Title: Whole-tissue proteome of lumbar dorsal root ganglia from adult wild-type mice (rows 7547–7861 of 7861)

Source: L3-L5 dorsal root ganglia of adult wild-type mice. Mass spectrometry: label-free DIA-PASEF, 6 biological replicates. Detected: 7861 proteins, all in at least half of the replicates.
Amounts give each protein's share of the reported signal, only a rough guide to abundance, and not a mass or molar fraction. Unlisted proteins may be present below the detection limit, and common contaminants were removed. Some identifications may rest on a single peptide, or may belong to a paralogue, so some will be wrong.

* Wdr89 – WD repeat-containing protein 89  3.9 ppm, seen in 5 of 6
* Ccndbp1 – Cyclin-D1-binding protein 1  3.9 ppm
* Naa11 – N-alpha-acetyltransferase 11  3.9 ppm, seen in 4 of 6
* Notch1/Notch3 – Neurogenic locus notch homolog protein 1  3.8 ppm, seen in 5 of 6
* Plpp6 – Polyisoprenoid diphosphate/phosphate phosphohydrolase PLPP6  3.8 ppm, seen in 4 of 6
* Creg1 – Protein CREG1  3.8 ppm, seen in 3 of 6
* Sp2 – Transcription factor Sp2  3.8 ppm
* Apbb2 – Amyloid beta precursor protein binding family B member 2  3.8 ppm
* Cyp2f2 – Cytochrome P450 2F2  3.8 ppm, seen in 4 of 6
* Ly6e – Lymphocyte antigen 6E  3.8 ppm, seen in 4 of 6
* Dcun1d3 – DCN1-like protein 3  3.8 ppm, seen in 5 of 6
* Mapkbp1 – Mitogen-activated protein kinase-binding protein 1  3.8 ppm, seen in 3 of 6
* Itga9 – Integrin alpha-9  3.8 ppm, seen in 5 of 6
* Cstf2t – Cleavage stimulation factor subunit 2 tau variant  3.8 ppm, seen in 3 of 6
* Nyap1 – Neuronal tyrosine-phosphorylated phosphoinositide-3-kinase adapter 1  3.8 ppm
* Hapln2 – Hyaluronan and proteoglycan link protein 2  3.8 ppm
* Acvrl1 – Activin receptor type-1-like  3.8 ppm
* Tctn1 – Tectonic-1  3.8 ppm, seen in 5 of 6
* Zdhhc15 – Palmitoyltransferase ZDHHC15  3.8 ppm, seen in 4 of 6
* Slc8a1 – Sodium/calcium exchanger 1  3.7 ppm, seen in 5 of 6
* Bmi1 – Polycomb complex protein BMI-1  3.7 ppm, seen in 5 of 6
* Phlpp2 – PH domain leucine-rich repeat-containing protein phosphatase 2  3.7 ppm, seen in 4 of 6
* Rnf130 – E3 ubiquitin-protein ligase RNF130  3.7 ppm, seen in 5 of 6
* Pnck – Calcium/calmodulin-dependent protein kinase type 1B  3.7 ppm
* Bmerb1 – bMERB domain-containing protein 1  3.7 ppm, seen in 5 of 6
* Pan2 – PAN2-PAN3 deadenylation complex catalytic subunit Pan2  3.7 ppm
* Dennd2b – DENN domain-containing protein 2B  3.7 ppm, seen in 4 of 6
* Rab36 – Ras-related protein Rab-36  3.7 ppm, seen in 5 of 6
* Zmat3 – Zinc finger matrin-type protein 3  3.7 ppm, seen in 4 of 6
* Nol10 – Nucleolar protein 10  3.7 ppm
* Znf511 – Zinc finger protein 511  3.7 ppm, seen in 5 of 6
* Tmem72 – Transmembrane protein 72  3.6 ppm
* Nsa2 – Ribosome biogenesis protein NSA2 homolog  3.6 ppm, seen in 4 of 6
* Tmem130 – Transmembrane protein 130  3.6 ppm, seen in 5 of 6
* Ulk2 – Serine/threonine-protein kinase ULK2  3.6 ppm, seen in 4 of 6
* Mcrs1 – Microspherule protein 1  3.6 ppm
* Nr4a1 – Nuclear receptor subfamily 4 group A member 1  3.6 ppm, seen in 5 of 6
* Slco2b1 – Solute carrier organic anion transporter family member 2B1  3.6 ppm, seen in 5 of 6
* Nop53 – Ribosome biogenesis protein NOP53  3.6 ppm, seen in 5 of 6
* Dtx2 – Probable E3 ubiquitin-protein ligase DTX2  3.6 ppm, seen in 5 of 6
* Ddi1 – Protein DDI1 homolog 1  3.6 ppm, seen in 3 of 6
* Plod2 – Procollagen-lysine,2-oxoglutarate 5-dioxygenase 2  3.6 ppm, seen in 3 of 6
* Dpys – Dihydropyrimidinase  3.6 ppm, seen in 3 of 6
* Slc1a7 – Excitatory amino acid transporter 5  3.6 ppm, seen in 3 of 6
* Shisa3 – Protein shisa-3 homolog  3.6 ppm
* Nkap – NF-kappa-B-activating protein  3.6 ppm, seen in 4 of 6
* Fbxo21 – F-box only protein 21  3.6 ppm, seen in 3 of 6
* Cd302 – CD302 antigen  3.6 ppm
* Slc35f2 – Solute carrier family 35 member F2  3.6 ppm, seen in 4 of 6
* Bola3 – BolA-like protein 3  3.6 ppm, seen in 4 of 6
* Rtn2 – Reticulon-2  3.6 ppm, seen in 4 of 6
* Edem2 – ER degradation-enhancing alpha-mannosidase-like protein 2  3.6 ppm, seen in 4 of 6
* Sostdc1 – Sclerostin domain-containing protein 1  3.6 ppm, seen in 4 of 6
* Fam210b – Protein FAM210B, mitochondrial  3.5 ppm, seen in 3 of 6
* Doc2a – Double C2-like domain-containing protein alpha  3.5 ppm, seen in 3 of 6
* Sdsl – Serine dehydratase-like  3.5 ppm
* Lrig2 – Leucine-rich repeats and immunoglobulin-like domains protein 2  3.5 ppm, seen in 3 of 6
* Slc45a3 – Solute carrier family 45 member 3  3.5 ppm, seen in 3 of 6
* Grik2 – Glutamate receptor ionotropic, kainate 2  3.5 ppm, seen in 5 of 6
* Fam193a – Protein FAM193A  3.5 ppm, seen in 5 of 6
* Trim7 – E3 ubiquitin-protein ligase TRIM7  3.5 ppm, seen in 5 of 6
* Eif1ad – Probable RNA-binding protein EIF1AD  3.5 ppm, seen in 5 of 6
* Kif19 – Kinesin-like protein KIF19  3.5 ppm
* Gemin7 – Gem-associated protein 7  3.5 ppm, seen in 3 of 6
* Spc25 – Kinetochore protein Spc25  3.5 ppm, seen in 5 of 6
* Tnmd – Tenomodulin  3.5 ppm, seen in 3 of 6
* Mier1 – Mesoderm induction early response protein 1  3.4 ppm, seen in 4 of 6
* Dact3 – Dapper homolog 3  3.4 ppm, seen in 4 of 6
* Actr6 – Actin-related protein 6  3.4 ppm, seen in 5 of 6
* Thap11 – THAP domain-containing protein 11  3.4 ppm, seen in 4 of 6
* Ear1/Ear2 – Eosinophil cationic protein 1  3.4 ppm, seen in 4 of 6
* Enpp3 – Ectonucleotide pyrophosphatase/phosphodiesterase family member 3  3.4 ppm, seen in 5 of 6
* Cmtm7 – CKLF-like MARVEL transmembrane domain-containing protein 7  3.4 ppm
* Polg2 – DNA polymerase subunit gamma-2  3.4 ppm, seen in 4 of 6
* Tfeb – Transcription factor EB  3.4 ppm, seen in 4 of 6
* Afg3l1 – Mitochondrial inner membrane m-AAA protease component AFG3L1  3.4 ppm, seen in 5 of 6
* Ly6c1 – Lymphocyte antigen 6C1  3.4 ppm, seen in 3 of 6
* Rtn4rl1 – Reticulon-4 receptor-like 1  3.4 ppm, seen in 5 of 6
* Scgn – Secretagogin  3.4 ppm, seen in 5 of 6
* Arnt – Aryl hydrocarbon receptor nuclear translocator  3.4 ppm, seen in 4 of 6
* Col26a1 – Collagen alpha-1(XXVI) chain  3.4 ppm, seen in 3 of 6
* Tcf20 – Transcription factor 20  3.3 ppm, seen in 4 of 6
* Rundc1 – RUN domain-containing protein 1  3.3 ppm, seen in 5 of 6
* Parp10 – Protein mono-ADP-ribosyltransferase PARP10  3.3 ppm
* Atp11b – Phospholipid-transporting ATPase IF  3.3 ppm, seen in 3 of 6
* Dbr1 – Lariat debranching enzyme  3.3 ppm, seen in 4 of 6
* Ccnk – Cyclin-K  3.3 ppm, seen in 4 of 6
* Rragd – Ras-related GTP-binding protein D  3.3 ppm, seen in 3 of 6
* Ehbp1l1 – EH domain-binding protein 1-like protein 1  3.3 ppm, seen in 5 of 6
* Fbxl3 – F-box/LRR-repeat protein 3  3.3 ppm, seen in 5 of 6
* Adap2 – Arf-GAP with dual PH domain-containing protein 2  3.3 ppm, seen in 3 of 6
* Polr1a – DNA-directed RNA polymerase I subunit RPA1  3.3 ppm
* Tmem67 – Meckelin  3.3 ppm, seen in 3 of 6
* Arhgap45 – Rho GTPase-activating protein 45  3.3 ppm, seen in 5 of 6
* Adipor1 – Adiponectin receptor protein 1  3.3 ppm, seen in 4 of 6
* Foxp1 – Forkhead box protein P1  3.3 ppm, seen in 5 of 6
* Vwa5b2 – von Willebrand factor A domain-containing protein 5B2  3.3 ppm, seen in 3 of 6
* Mpv17l2 – Mpv17-like protein 2  3.3 ppm, seen in 4 of 6
* Ap5m1 – AP-5 complex subunit mu-1  3.3 ppm, seen in 5 of 6
* Flywch1 – FLYWCH-type zinc finger-containing protein 1  3.2 ppm, seen in 3 of 6
* Mab21l2 – Protein mab-21-like 2  3.2 ppm, seen in 3 of 6
* Taf6 – Transcription initiation factor TFIID subunit 6  3.2 ppm
* Polrmt – DNA-directed RNA polymerase, mitochondrial  3.2 ppm, seen in 5 of 6
* Mapk7 – Mitogen-activated protein kinase 7  3.2 ppm, seen in 4 of 6
* Pagr1a – PAXIP1-associated glutamate-rich protein 1A  3.2 ppm, seen in 4 of 6
* Fkbp11 – Peptidyl-prolyl cis-trans isomerase FKBP11  3.2 ppm, seen in 5 of 6
* Haus7 – HAUS augmin-like complex subunit 7  3.2 ppm, seen in 4 of 6
* Asap3 – Arf-GAP with SH3 domain, ANK repeat and PH domain-containing protein 3  3.2 ppm, seen in 4 of 6
* Xpc – DNA repair protein complementing XP-C cells homolog  3.2 ppm, seen in 4 of 6
* Slc25a21 – Mitochondrial 2-oxodicarboxylate carrier  3.2 ppm, seen in 3 of 6
* Ppp2r2c – Serine/threonine-protein phosphatase 2A 55 kDa regulatory subunit B gamma isoform  3.2 ppm, seen in 3 of 6
* Pop5 – Ribonuclease P/MRP protein subunit POP5  3.2 ppm, seen in 4 of 6
* Fam13b – Protein FAM13B  3.2 ppm
* Cdk2 – Cyclin-dependent kinase 2  3.2 ppm, seen in 4 of 6
* Sirt1 – NAD-dependent protein deacetylase sirtuin-1  3.1 ppm, seen in 4 of 6
* Gng7 – Guanine nucleotide-binding protein G(I)/G(S)/G(O) subunit gamma-7  3.1 ppm, seen in 5 of 6
* Dpy19l3 – Protein C-mannosyl-transferase DPY19L3  3.1 ppm, seen in 3 of 6
* Garem1 – GRB2-associated and regulator of MAPK protein  3.1 ppm, seen in 4 of 6
* Rpp25l – Ribonuclease P protein subunit p25-like protein  3.1 ppm, seen in 4 of 6
* Pcdh19 – Protocadherin-19  3.1 ppm, seen in 5 of 6
* Cep250 – Centrosome-associated protein CEP250  3.1 ppm
* Elane – Neutrophil elastase  3.1 ppm, seen in 4 of 6
* Nfatc2ip – NFATC2-interacting protein  3.1 ppm, seen in 5 of 6
* Lurap1 – Leucine rich adaptor protein 1  3.1 ppm, seen in 5 of 6
* Grik3 – Glutamate receptor ionotropic, kainate 3  3.1 ppm, seen in 4 of 6
* Hmga2 – High mobility group protein HMGI-C  3.1 ppm
* Slc35g2 – Solute carrier family 35 member G2  3.1 ppm, seen in 4 of 6
* Nfe2l1 – Endoplasmic reticulum membrane sensor NFE2L1  3.1 ppm, seen in 4 of 6
* Filip1l – Filamin A-interacting protein 1-like  3.1 ppm, seen in 5 of 6
* Adgrl1 – Adhesion G protein-coupled receptor L1  3.1 ppm, seen in 4 of 6
* Ift46 – Intraflagellar transport protein 46 homolog  3.1 ppm, seen in 3 of 6
* Snx29 – Sorting nexin-29  3.1 ppm, seen in 3 of 6
* Haus5 – HAUS augmin-like complex subunit 5  3.1 ppm
* Nedd1 – Protein NEDD1  3 ppm, seen in 5 of 6
* Arl4a – ADP-ribosylation factor-like protein 4A  3 ppm, seen in 5 of 6
* Mtfmt – Methionyl-tRNA formyltransferase, mitochondrial  3 ppm
* Zg16 – Zymogen granule membrane protein 16  3 ppm, seen in 3 of 6
* Txndc16 – Thioredoxin domain-containing protein 16  3 ppm, seen in 4 of 6
* Dennd6b – Protein DENND6B  3 ppm, seen in 5 of 6
* Mon1b – Vacuolar fusion protein MON1 homolog B  3 ppm
* Dnttip1 – Deoxynucleotidyltransferase terminal-interacting protein 1  3 ppm, seen in 3 of 6
* Bloc1s4 – Biogenesis of lysosome-related organelles complex 1 subunit 4  3 ppm, seen in 3 of 6
* Dgcr2 – Integral membrane protein DGCR2/IDD  3 ppm, seen in 4 of 6
* Tmem186 – Transmembrane protein 186  3 ppm, seen in 4 of 6
* Rpusd2 – Pseudouridylate synthase RPUSD2  3 ppm, seen in 4 of 6
* Cenpc – Centromere protein C  3 ppm, seen in 4 of 6
* Aifm3 – Apoptosis-inducing factor 3  3 ppm, seen in 4 of 6
* Kdm5a – Lysine-specific demethylase 5A  3 ppm, seen in 5 of 6
* Hus1 – Checkpoint protein HUS1  3 ppm, seen in 5 of 6
* Ptgs1 – Prostaglandin G/H synthase 1  2.9 ppm, seen in 3 of 6
* Arhgef37 – Rho guanine nucleotide exchange factor 37  2.9 ppm, seen in 4 of 6
* B4galt5 – Beta-1,4-galactosyltransferase 5  2.9 ppm
* Ldlrap1 – Low density lipoprotein receptor adapter protein 1  2.9 ppm, seen in 4 of 6
* Odf2 – Outer dense fiber protein 2  2.9 ppm, seen in 4 of 6
* Abhd5 – 1-acylglycerol-3-phosphate O-acyltransferase ABHD5  2.9 ppm
* Pcsk1 – Neuroendocrine convertase 1  2.9 ppm, seen in 5 of 6
* Prkd2 – Serine/threonine-protein kinase D2  2.9 ppm, seen in 4 of 6
* Pot1 – Protection of telomeres protein 1  2.9 ppm, seen in 4 of 6
* Rfxap – Regulatory factor X-associated protein  2.9 ppm
* Ulk1 – Serine/threonine-protein kinase ULK1  2.9 ppm
* Znf771 – Zinc finger protein 771  2.9 ppm
* Saa4 – Serum amyloid A-4 protein  2.9 ppm, seen in 4 of 6
* Rhbdd2 – Rhomboid domain-containing protein 2  2.8 ppm, seen in 5 of 6
* Usp33 – Ubiquitin carboxyl-terminal hydrolase 33  2.8 ppm, seen in 3 of 6
* Mtmr4 – Phosphatidylinositol-3,5-bisphosphate 3-phosphatase MTMR4  2.8 ppm, seen in 4 of 6
* Vldlr – Very low-density lipoprotein receptor  2.8 ppm, seen in 3 of 6
* Dennd11 – DENN domain-containing protein 11  2.8 ppm, seen in 3 of 6
* Polr2m – DNA-directed RNA polymerase II subunit GRINL1A  2.8 ppm, seen in 5 of 6
* Dnajc28 – DnaJ homolog subfamily C member 28  2.8 ppm, seen in 5 of 6
* Grm3 – Metabotropic glutamate receptor 3  2.8 ppm, seen in 3 of 6
* Adcyap1 – Pituitary adenylate cyclase-activating polypeptide  2.8 ppm, seen in 4 of 6
* Cela3b – Chymotrypsin-like elastase family member 3B  2.8 ppm, seen in 5 of 6
* Slc5a7 – High affinity choline transporter 1  2.8 ppm, seen in 4 of 6
* Bend6 – BEN domain-containing protein 6  2.8 ppm, seen in 4 of 6
* Sh2d3c – SH2 domain-containing protein 3C  2.8 ppm, seen in 4 of 6
* Kiaa1671 – Uncharacterized protein KIAA1671  2.8 ppm, seen in 5 of 6
* Tctn2 – Tectonic-2  2.8 ppm, seen in 3 of 6
* Zc3h13 – Zinc finger CCCH domain-containing protein 13  2.7 ppm, seen in 3 of 6
* Sgk3 – Serine/threonine-protein kinase Sgk3  2.7 ppm, seen in 3 of 6
* L3mbtl3 – Lethal(3)malignant brain tumor-like protein 3  2.7 ppm, seen in 3 of 6
* Tmtc2 – Protein O-mannosyl-transferase TMTC2  2.7 ppm, seen in 5 of 6
* Bmx – Cytoplasmic tyrosine-protein kinase BMX  2.7 ppm, seen in 4 of 6
* Rfesd – Rieske domain-containing protein  2.7 ppm, seen in 4 of 6
* Pcmtd2 – Protein-L-isoaspartate O-methyltransferase domain-containing protein 2  2.7 ppm, seen in 3 of 6
* Pard3b – Partitioning defective 3 homolog B  2.7 ppm, seen in 4 of 6
* Prdm10 – PR domain zinc finger protein 10  2.7 ppm, seen in 5 of 6
* Wdr74 – WD repeat-containing protein 74  2.7 ppm, seen in 4 of 6
* Zfand1 – AN1-type zinc finger protein 1  2.7 ppm, seen in 5 of 6
* Lrrc14 – Leucine-rich repeat-containing protein 14  2.6 ppm, seen in 5 of 6
* Kifc3 – Kinesin-like protein KIFC3  2.6 ppm, seen in 3 of 6
* Riox2 – Ribosomal oxygenase 2  2.6 ppm, seen in 4 of 6
* Nyap2 – Neuronal tyrosine-phosphorylated phosphoinositide-3-kinase adapter 2  2.6 ppm, seen in 5 of 6
* Lsr – Lipolysis-stimulated lipoprotein receptor  2.6 ppm, seen in 3 of 6
* Susd6 – Sushi domain-containing protein 6  2.6 ppm, seen in 3 of 6
* Slc4a3 – Anion exchange protein 3  2.6 ppm, seen in 4 of 6
* Ntn1 – Netrin-1  2.6 ppm, seen in 4 of 6
* Shc3 – SHC-transforming protein 3  2.6 ppm, seen in 4 of 6
* Nsmce1 – Non-structural maintenance of chromosomes element 1 homolog  2.6 ppm, seen in 3 of 6
* Nrde2 – Nuclear exosome regulator NRDE2  2.6 ppm, seen in 3 of 6
* Moxd1 – DBH-like monooxygenase protein 1  2.6 ppm, seen in 4 of 6
* Rxra – Retinoic acid receptor RXR-alpha  2.5 ppm, seen in 3 of 6
* Cep350 – Centrosome-associated protein 350  2.5 ppm, seen in 4 of 6
* Sox17 – Transcription factor SOX-17  2.5 ppm
* Fnbp4 – Formin-binding protein 4  2.5 ppm, seen in 3 of 6
* Cbln2 – Cerebellin-2  2.5 ppm, seen in 3 of 6
* Crebrf – CREB3 regulatory factor  2.5 ppm, seen in 4 of 6
* Dock8 – Dedicator of cytokinesis protein 8  2.5 ppm, seen in 3 of 6
* Znf668 – Zinc finger protein 668  2.5 ppm, seen in 4 of 6
* P2ry2 – P2Y purinoceptor 2  2.4 ppm, seen in 3 of 6
* Phc3 – Polyhomeotic-like protein 3  2.4 ppm, seen in 3 of 6
* Nhej1 – Non-homologous end-joining factor 1  2.4 ppm
* Dhtkd1 – 2-oxoadipate dehydrogenase complex component E1  2.4 ppm, seen in 3 of 6
* Irf6 – Interferon regulatory factor 6  2.4 ppm
* Btbd17 – BTB/POZ domain-containing protein 17  2.4 ppm, seen in 4 of 6
* Tbc1d1 – TBC1 domain family member 1  2.4 ppm, seen in 5 of 6
* Naa80 – N-alpha-acetyltransferase 80  2.4 ppm, seen in 4 of 6
* Paqr3 – Progestin and adipoQ receptor family member 3  2.4 ppm, seen in 4 of 6
* Rhd – Blood group Rh(D) polypeptide  2.4 ppm, seen in 3 of 6
* Arpp21 – cAMP-regulated phosphoprotein 21  2.4 ppm, seen in 3 of 6
* Mlkl – Mixed lineage kinase domain-like protein  2.4 ppm
* Sirt6 – NAD-dependent protein deacylase sirtuin-6  2.4 ppm, seen in 4 of 6
* Mpeg1 – Macrophage-expressed gene 1 protein  2.4 ppm, seen in 3 of 6
* Eng – Endoglin  2.4 ppm, seen in 4 of 6
* Tbc1d32 – Protein broad-minded  2.3 ppm, seen in 4 of 6
* Rnf5 – E3 ubiquitin-protein ligase RNF5  2.3 ppm, seen in 3 of 6
* Rnasel – 2-5A-dependent ribonuclease  2.3 ppm, seen in 3 of 6
* Nhsl2 – NHS-like protein 2  2.3 ppm, seen in 4 of 6
* G6pc3 – Glucose-6-phosphatase 3  2.3 ppm, seen in 3 of 6
* N4bp2l2 – NEDD4-binding protein 2-like 2  2.3 ppm, seen in 4 of 6
* Cep43 – Centrosomal protein 43  2.3 ppm, seen in 4 of 6
* Fgd5 – FYVE, RhoGEF and PH domain-containing protein 5  2.3 ppm, seen in 4 of 6
* Ric1 – Guanine nucleotide exchange factor subunit RIC1  2.3 ppm, seen in 3 of 6
* Cyb561d1 – Probable transmembrane reductase CYB561D1  2.3 ppm, seen in 3 of 6
* Slu7 – Pre-mRNA-splicing factor SLU7  2.3 ppm, seen in 3 of 6
* Cd93 – Complement component C1q receptor  2.3 ppm, seen in 4 of 6
* Dtnbp1 – Dysbindin  2.2 ppm, seen in 4 of 6
* Tmc6 – Transmembrane channel-like protein 6  2.2 ppm, seen in 4 of 6
* Glb1l2 – Beta-galactosidase-1-like protein 2  2.2 ppm, seen in 4 of 6
* Hddc3 – Guanosine-3',5'-bis(diphosphate) 3'-pyrophosphohydrolase MESH1  2.2 ppm, seen in 3 of 6
* Flywch2 – FLYWCH family member 2  2.2 ppm, seen in 3 of 6
* Lig4 – DNA ligase 4  2.1 ppm, seen in 3 of 6
* Pros1 – Vitamin K-dependent protein S  2.1 ppm, seen in 3 of 6
* Ahdc1 – Transcription factor Gibbin  2.1 ppm, seen in 4 of 6
* Plpp2 – Phospholipid phosphatase 2  2.1 ppm, seen in 5 of 6
* Tmem131l – Transmembrane protein 131-like  2.1 ppm, seen in 4 of 6
* Trpa1 – Transient receptor potential cation channel subfamily A member 1  2 ppm, seen in 4 of 6
* Zfyve28 – Lateral signaling target protein 2 homolog  2 ppm, seen in 3 of 6
* Cntln – Centlein  2 ppm, seen in 3 of 6
* Urb1 – Nucleolar pre-ribosomal-associated protein 1  2 ppm, seen in 3 of 6
* Map3k11 – Mitogen-activated protein kinase kinase kinase 11  2 ppm, seen in 3 of 6
* Eva1c – Protein eva-1 homolog C  2 ppm, seen in 4 of 6
* Cox18 – Cytochrome c oxidase assembly protein COX18, mitochondrial  2 ppm, seen in 3 of 6
* Snrpn – Small nuclear ribonucleoprotein-associated protein N  1.9 ppm, seen in 3 of 6
* Jun – Transcription factor Jun  1.9 ppm, seen in 3 of 6
* Med29 – Mediator of RNA polymerase II transcription subunit 29  1.9 ppm, seen in 3 of 6
* Uhmk1 – Serine/threonine-protein kinase Kist  1.9 ppm, seen in 4 of 6
* Bbs5 – BBSome complex member BBS5  1.9 ppm, seen in 5 of 6
* Ambra1 – Activating molecule in BECN1-regulated autophagy protein 1  1.9 ppm, seen in 5 of 6
* Klhdc9 – Kelch domain-containing protein 9  1.9 ppm, seen in 4 of 6
* Arsg – Arylsulfatase G  1.9 ppm, seen in 3 of 6
* Mcm7 – DNA replication licensing factor MCM7  1.9 ppm, seen in 4 of 6
* Gimap3 – GTPase IMAP family member 3  1.9 ppm, seen in 3 of 6
* Irs1 – Insulin receptor substrate 1  1.8 ppm, seen in 5 of 6
* Slc31a2 – Protein SLC31A2  1.8 ppm, seen in 4 of 6
* Sgo1 – Shugoshin 1  1.8 ppm, seen in 3 of 6
* Accs – 1-aminocyclopropane-1-carboxylate synthase-like protein 1  1.8 ppm, seen in 3 of 6
* Med22 – Mediator of RNA polymerase II transcription subunit 22  1.8 ppm, seen in 3 of 6
* Gtpbp10 – GTP-binding protein 10  1.8 ppm, seen in 4 of 6
* Mdm1 – Nuclear protein MDM1  1.8 ppm, seen in 3 of 6
* Phf1 – PHD finger protein 1  1.8 ppm, seen in 3 of 6
* Iglc2/Iglc3 – Ig lambda-2 chain C region  1.8 ppm, seen in 3 of 6
* Dus2 – tRNA-dihydrouridine(20) synthase [NAD(P)+]-like  1.7 ppm, seen in 4 of 6
* Srfbp1 – Serum response factor-binding protein 1  1.7 ppm, seen in 5 of 6
* Mthfs – 5-formyltetrahydrofolate cyclo-ligase  1.7 ppm, seen in 3 of 6
* Map3k1 – Mitogen-activated protein kinase kinase kinase 1  1.7 ppm, seen in 5 of 6
* Wiz – Protein Wiz  1.7 ppm, seen in 3 of 6
* P3h3 – Prolyl 3-hydroxylase 3  1.7 ppm, seen in 3 of 6
* Kif21b – Kinesin-like protein KIF21B  1.7 ppm, seen in 3 of 6
* Piezo1 – Piezo-type mechanosensitive ion channel component 1  1.6 ppm, seen in 3 of 6
* Fbxo9 – F-box only protein 9  1.6 ppm, seen in 3 of 6
* Taf5 – Transcription initiation factor TFIID subunit 5  1.6 ppm, seen in 3 of 6
* Nos3 – Nitric oxide synthase 3  1.6 ppm, seen in 3 of 6
* Ing1 – Inhibitor of growth protein 1  1.6 ppm, seen in 5 of 6
* Atraid – All-trans retinoic acid-induced differentiation factor  1.5 ppm, seen in 3 of 6
* Cox6a1 – Cytochrome c oxidase subunit 6A1, mitochondrial  1.5 ppm, seen in 5 of 6
* Abitram – Protein Abitram  1.5 ppm, seen in 3 of 6
* Il33 – Interleukin-33  1.5 ppm, seen in 3 of 6
* Rad51d – DNA repair protein RAD51 homolog 4  1.5 ppm, seen in 4 of 6
* Manbal – Protein MANBAL  1.5 ppm, seen in 3 of 6
* Nalcn – Sodium leak channel NALCN  1.5 ppm, seen in 4 of 6
* Eid2 – EP300-interacting inhibitor of differentiation 2  1.5 ppm, seen in 3 of 6
* Pm20d1 – N-fatty-acyl-amino acid synthase/hydrolase PM20D1  1.5 ppm, seen in 3 of 6
* Kdm5b – Lysine-specific demethylase 5B  1.5 ppm, seen in 3 of 6
* Pknox1 – Homeobox protein PKNOX1  1.4 ppm, seen in 3 of 6
* Iqce – IQ domain-containing protein E  1.4 ppm, seen in 3 of 6
* Mmp25 – Matrix metalloproteinase-25  1.4 ppm, seen in 3 of 6
* Tepsin – AP-4 complex accessory subunit Tepsin  1.4 ppm, seen in 3 of 6
* Strip2 – Striatin-interacting proteins 2  1.4 ppm, seen in 3 of 6
* Ros1 – Proto-oncogene tyrosine-protein kinase ROS  1.4 ppm, seen in 3 of 6
* Slc4a7 – Sodium bicarbonate cotransporter 3  1.3 ppm, seen in 5 of 6
* LRWD1 – Leucine-rich repeat and WD repeat-containing protein 1  1.3 ppm, seen in 4 of 6
* Egr2 – E3 SUMO-protein ligase EGR2  1.3 ppm, seen in 3 of 6
* Casc3 – Protein CASC3  1.2 ppm, seen in 3 of 6
* Hdac5 – Histone deacetylase 5  1.2 ppm, seen in 4 of 6
* Tfb2m – Dimethyladenosine transferase 2, mitochondrial  1.2 ppm, seen in 3 of 6
* Foxk2 – Forkhead box protein K2  1.2 ppm, seen in 3 of 6
* Rai1 – Retinoic acid-induced protein 1  1.2 ppm, seen in 3 of 6
* Kcnip4 – Kv channel-interacting protein 4  1.2 ppm, seen in 3 of 6
* Jade2 – E3 ubiquitin-protein ligase Jade-2  1.1 ppm, seen in 3 of 6
* Ehmt2 – Histone-lysine N-methyltransferase EHMT2  1.1 ppm, seen in 3 of 6
* Epha2 – Ephrin type-A receptor 2  1 ppm, seen in 3 of 6
* Nap1l2 – Nucleosome assembly protein 1-like 2  1 ppm, seen in 3 of 6
* Mt1 – Metallothionein-1  0.75 ppm, seen in 3 of 6
* Esrra/Esrrb – Steroid hormone receptor ERR1  0.66 ppm, seen in 4 of 6
* Atg4d – Cysteine protease ATG4D  0.48 ppm, seen in 3 of 6